== Dmel\CG10505 Uncharacterized protein, Drosophila melanogaster ==

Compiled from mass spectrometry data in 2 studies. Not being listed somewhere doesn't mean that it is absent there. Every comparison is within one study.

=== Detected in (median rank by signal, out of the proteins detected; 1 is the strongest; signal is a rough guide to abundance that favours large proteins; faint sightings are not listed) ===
• larva — #130 of 5000 (1 study)
• prepupa — #3300 of 6900 (1 study)

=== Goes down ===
• P. entomophila infection (16 h) vs uninfected, in dissected guts of adult female Drosophila melanogaster: 2.3× (n=5)